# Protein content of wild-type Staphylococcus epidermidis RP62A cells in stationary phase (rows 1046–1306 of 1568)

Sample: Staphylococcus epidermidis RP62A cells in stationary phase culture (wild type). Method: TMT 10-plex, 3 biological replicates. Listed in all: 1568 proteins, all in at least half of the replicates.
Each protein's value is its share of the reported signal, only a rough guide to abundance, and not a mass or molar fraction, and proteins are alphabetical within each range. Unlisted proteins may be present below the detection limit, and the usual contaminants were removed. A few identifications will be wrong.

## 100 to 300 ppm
gene,protein_name
cinA,Putative competence-damage inducible protein
folB,Dihydroneopterin aldolase
gcvH,Glycine cleavage system H protein
hemE,Uroporphyrinogen decarboxylase
icaB,"Poly-beta-1,6-N-acetyl-D-glucosamine N-deacetylase"
lacF,PTS system lactose-specific EIIA component
menA,"1,4-dihydroxy-2-naphthoate octaprenyltransferase"
metN2,Methionine import ATP-binding protein MetN 2
mraY,Phospho-N-acetylmuramoyl-pentapeptide-transferase
nagA,N-acetylglucosamine-6-phosphate deacetylase
nrdR,Transcriptional repressor NrdR
nusB,Transcription antitermination protein NusB
oppC,"Oligopeptide ABC transporter, permease protein"
oppF,"Oligopeptide ABC transporter, ATP-binding protein OppF"
prmA,Ribosomal protein L11 methyltransferase
pyrE,Orotate phosphoribosyltransferase
queA,S-adenosylmethionine:tRNA ribosyltransferase-isomerase
queG,Epoxyqueuosine reductase
relA-1,GTP diphosphokinase
rsgA,Small ribosomal subunit biogenesis GTPase RsgA
SERP0024,Signal peptidase I
SERP0110,"Transcriptional regulator, LysR family"
SERP0121,Protein from nitrogen regulatory protein P-II (GLNB) family
SERP0125,Methyltransferase small domain-containing protein
SERP0465,Cation efflux family protein
SERP0466,Cold shock protein CspA
SERP0499,NifU domain protein
SERP0613,5' nucleotidase family protein
SERP0699,DUF2197 domain-containing protein
SERP0700,Uncharacterized protein
SERP0848,ACT domain protein
SERP0889,"DNA-binding response regulator, LuxR family"
SERP1095,"Lipoprotein, putative"
SERP1180,Putative pre-16S rRNA nuclease
SERP1276,DNA methylase adenine-specific domain-containing protein
SERP1317,Rhodanese-like domain protein
SERP1329,FAD-dependent urate hydroxylase HpyO/Asp monooxygenase CreE-like FAD/NAD(P)-binding domain-containing protein
SERP1394,"Amino acid ABC transporter, ATP-binding protein, putative"
SERP1757,Calcineurin-like phosphoesterase domain-containing protein
SERP1931,Putative 3-methyladenine DNA glycosylase
SERP1973,"General stress protein 26, putative"
SERP1978,Nitroreductase family protein
SERP2080,3-sulfolactaldehyde dehydrogenase
SERP2188,precorrin-2 dehydrogenase
SERP2205,histidine kinase
SERP2372,"Peptide ABC transporter, peptide-binding protein"
spx,Global transcriptional regulator Spx
thrC,Threonine synthase
yabA,Replication initiation control protein YabA
yycH,YycH protein

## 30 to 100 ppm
gene_name,protein
acpS,Holo-[acyl-carrier-protein] synthase
agrC,Accessory gene regulator protein C
arcR,HTH-type transcriptional regulator ArcR
argJ,Arginine biosynthesis bifunctional protein ArgJ
aroE,Shikimate dehydrogenase (NADP(+))
atpC,ATP synthase epsilon chain
brnQ-2,Branched-chain amino acid transport system carrier protein
capA,CapA protein
capB,CapB protein
cca,CCA-adding enzyme
coaD,Phosphopantetheine adenylyltransferase
dapA,4-hydroxy-tetrahydrodipicolinate synthase
dep,Gamma-glutamyltranspeptidase
dinB,DNA polymerase IV
dltC,D-alanyl carrier protein
fapR,Transcription factor FapR
folK,2-amino-4-hydroxy-6-hydroxymethyldihydropteridine diphosphokinase
gatD,Lipid II isoglutaminyl synthase (glutamine-hydrolyzing) subunit GatD
hld,Delta-hemolysin
hrcA,Heat-inducible transcription repressor HrcA
hslV,ATP-dependent protease subunit HslV
hssS,Heme sensor protein HssS
icaA,"Poly-beta-1,6-N-acetyl-D-glucosamine synthase"
ilvC,Ketol-acid reductoisomerase (NADP(+))
ilvD,Dihydroxy-acid dehydratase
infA,Translation initiation factor IF-1
isaA,Probable transglycosylase IsaA
ispE,Putative 4-diphosphocytidyl-2-C-methyl-D-erythritol kinase
lacA,Galactose-6-phosphate isomerase subunit LacA
lacR,Lactose phosphotransferase system repressor
ldhD,D-lactate dehydrogenase
ltaA,Proton-coupled antiporter flippase LtaA
lytR,Sensory transduction protein LytR
mecA,Adapter protein MecA
menH,"Putative 2-succinyl-6-hydroxy-2,4-cyclohexadiene-1-carboxylate synthase"
metN1,Methionine import ATP-binding protein MetN 1
miaA,tRNA dimethylallyltransferase
mnhA2,Putative antiporter subunit mnhA2
mnhD2,Putative antiporter subunit mnhD2
mnhE1,Na(+)/H(+) antiporter subunit E1
moaB,Molybdenum cofactor biosynthesis protein B
mobB,Molybdopterin-guanine dinucleotide biosynthesis protein B
msrB,Peptide methionine sulfoxide reductase MsrB
murQ,N-acetylmuramic acid 6-phosphate etherase
nadK,NAD kinase
narI,"Respiratory nitrate reductase, gamma subunit"
narJ,"Respiratory nitrate reductase, delta subunit"
nirD,"Nitrite reductase [NAD(P)H], small subunit"
nrdG,Anaerobic ribonucleoside-triphosphate reductase-activating protein
nth,Endonuclease III
ogt,methylated-DNA--[protein]-cysteine S-methyltransferase
perR,Peroxide-responsive repressor PerR
phoP,Alkaline phosphatase synthesis transcriptional regulatory protein PhoP
pstS,Phosphate-binding protein PstS
ptpA,Low molecular weight protein-tyrosine-phosphatase PtpA
ptpB,Low molecular weight protein-tyrosine-phosphatase PtpB
purE,N5-carboxyaminoimidazole ribonucleotide mutase
pyrB,Aspartate carbamoyltransferase catalytic subunit
pyrR,Bifunctional protein PyrR
queH,Epoxyqueuosine reductase QueH
recD2,ATP-dependent RecD2 DNA helicase
recF,DNA replication and repair protein RecF
recG,ATP-dependent DNA helicase RecG
recQ-1,DNA helicase RecQ
recX,Regulatory protein RecX
rnhB,Ribonuclease HII
rsmH,Ribosomal RNA small subunit methyltransferase H
rsmI,Ribosomal RNA small subunit methyltransferase I
sarR,Staphylococcal accessory regulator R
SERP0011,"Transcriptional regulator, putative"
SERP0015,Putative hemin import ATP-binding protein HrtA
SERP0038,SpoOJ protein
SERP0063,L-cystine uptake protein TcyP
SERP0118,"Spermidine N1-acetyltransferase, putative"
SERP0122,DNA polymerase III subunit delta'
SERP0135,"Endoribonuclease L-PSP, putative"
SERP0182,Methyltransferase small domain-containing protein
SERP0194,Uncharacterized epimerase/dehydratase SERP0194
SERP0201,"3-oxoacyl-(Acyl-carrier-protein) reductase, putative"
SERP0202,Deoxynucleoside kinase family protein
SERP0214,DUF1806 family protein
SERP0234,"Membrane protein, putative"
SERP0241,UPF0741 protein SERP0241
SERP0258,YokE-like PH domain-containing protein
SERP0261,DUF1934 family protein
SERP0273,"Hydrolase, alpha/beta hydrolase fold family"
SERP0297,"TagG protein, teichoic acid ABC transporter protein, putative"
SERP0305,DUF2179 domain-containing protein
SERP0307,Uncharacterized protein
SERP0310,"Acetyltransferase, GNAT family"
SERP0311,3-beta hydroxysteroid dehydrogenase
SERP0314,Putative hemin import ATP-binding protein HrtA
SERP0323,DUF985 domain-containing protein
SERP0328,"Transcriptional regulator, LysR family"
SERP0334,"Acetyltransferase, GNAT family"
SERP0355,Cys-tRNA(Pro)/Cys-tRNA(Cys) deacylase
SERP0357,"Transcriptional regulator, DeoR family"
SERP0378,Urea amidolyase-related protein
SERP0467,Uncharacterized protein
SERP0482,Nitroreductase family protein
SERP0563,"Membrane protein, putative"
SERP0583,CYTH domain-containing protein
SERP0626,"Acetyltransferase, GNAT family"
SERP0752,Purine nucleoside phosphorylase SERP0752
SERP0785,protein-serine/threonine phosphatase
SERP0802,UPF0122 protein SERP0802
SERP0829,Zinc metalloprotease
SERP0859,Thiamine-binding protein domain-containing protein
SERP0888,histidine kinase
SERP0927,Amino acid carrier protein
SERP0951,Nickel import system ATP-binding protein NikD
SERP0978,VWFA domain-containing protein
SERP0981,VOC family protein
SERP1004,Putative hemin import ATP-binding protein HrtA
SERP1007,Scaffold protein Nfu/NifU N-terminal domain-containing protein
SERP1012,5'-3' exonuclease
SERP1023,"DNA replication protein DnaD, putative"
SERP1038,Polyprenyl synthetase
SERP1069,"Transcriptional regulator, AraC family"
SERP1074,Putative aromatic acid exporter C-terminal domain-containing protein
SERP1144,Threonylcarbamoyladenosine tRNA methylthiotransferase MtaB
SERP1151,Heme chaperone HemW
SERP1154,DNA polymerase III subunit delta
SERP1170,"Acetyl-CoA carboxylase, biotin carboxyl carrier protein, putative"
SERP1172,Carboxyltransferase domain-containing protein
SERP1176,"Peptidase, U32 family"
SERP1177,"Peptidase, U32 family"
SERP1207,UPF0735 ACT domain-containing protein SERP1207
SERP1245,Amino acid permease family protein
SERP1248,Replication initiation and membrane attachment protein
SERP1290,"PTS system, IIBC components"
SERP1320,Radical SAM core domain-containing protein
SERP1355,MutT/nudix family protein
SERP1370,Cadmium resistance family protein
SERP1371,"ABC transporter, permease protein"
SERP1372,"ABC transporter, ATP-binding protein"
SERP1382,UPF0754 membrane protein SERP1382
SERP1383,"Transcriptional regulator, Cro/CI family"
SERP1385,histidine kinase
SERP1389,Staphylococcal protein
SERP1405,Nucleoside triphosphate/diphosphate phosphatase
SERP1418,UPF0435 protein SERP1418
SERP1421,"Ribonuclease BN, putative"
SERP1447,NETI motif-containing protein
SERP1472,Uncharacterized protein
SERP1477,"ABC transporter, ATP-binding protein"
SERP1499,UPF0033 domain-containing protein
SERP1664,tRNA threonylcarbamoyladenosine biosynthesis protein TsaE
SERP1696,HD domain protein
SERP1722,Threonylcarbamoyl-AMP synthase
SERP1774,"Membrane protein, putative"
SERP1783,DUF2273 domain-containing protein
SERP1877,YokE-like PH domain-containing protein
SERP1896,Abortive infection family protein
SERP1902,Amino acid permease
SERP1908,Uncharacterized protein
SERP1910,Phosphosugar-binding transcriptional regulator
SERP1944,Quinolone resistance protein NorB
SERP1946,"Transcriptional regulator, TetR family"
SERP1972,"Transcriptional regulator, AraC family"
SERP1996,"Acetyltransferase, GNAT family"
SERP1999,"Glutaredoxin, putative"
SERP2008,Cation efflux family protein
SERP2017,Amino acid permease family protein
SERP2028,"Amino acid ABC transporter, permease protein"
SERP2030,"Amino acid ABC transporter, permease protein"
SERP2037,Iron export ABC transporter permease subunit FetB
SERP2041,Glutamate synthase-related protein
SERP2044,Uncharacterized protein
SERP2063,"Esterase, putative"
SERP2069,Major facilitator superfamily protein
SERP2081,"Adhesion lipoprotein, putative"
SERP2088,"Hydrolase, haloacid dehalogenase-like family"
SERP2145,Uncharacterized protein
SERP2173,Signal transduction protein TRAP
SERP2178,HTH-type transcriptional regulator
SERP2179,Choline/carnitine/betaine transporter
SERP2212,Conserved domain protein
SERP2241,"Transcriptional regulator, putative"
SERP2244,CapA-related protein
SERP2255,DUF1672 domain-containing protein
SERP2279,Accessory Sec system protein Asp1
SERP2309,"Transcriptional regulator, AsnC family"
SERP2311,"Acetyltransferase, GNAT family"
SERP2318,Uncharacterized protein
SERP2320,Choline/carnitine/betaine transporter
SERP2328,Anion transporter family protein
SERP2330,Thiamine pyrimidine synthase
SERP2334,Major facilitator superfamily protein
SERP2338,Putative long chain fatty acid-CoA ligase VraA
SERP2350,DUF1447 family protein
SERP2354,"Tributyrin esterase EstA, putative"
SERP2358,Quaternary amine transport ATP-binding protein
SERP2382,FAD:protein FMN transferase
SERP2383,"ABC transporter, substrate-binding protein"
SERP2406,Uncharacterized response regulatory protein SERP2406
SERP2541,"Homoserine O-acetyltransferase, putative"
sun,16S rRNA (cytosine(967)-C(5))-methyltransferase
tagA,N-acetylglucosaminyldiphosphoundecaprenol N-acetyl-beta-D-mannosaminyltransferase
tagH,Teichoic acids export ATP-binding protein TagH
tenA,Aminopyrimidine aminohydrolase
trmR,tRNA 5-hydroxyuridine methyltransferase
truA,tRNA pseudouridine synthase A
truB,tRNA pseudouridine synthase B
tyrA,Prephenate dehydrogenase
ureA,Urease subunit gamma
ureF,Urease accessory protein UreF
xerC,Tyrosine recombinase XerC
xerD,Tyrosine recombinase XerD
ybeY,Endoribonuclease YbeY
ylmH,YlmH protein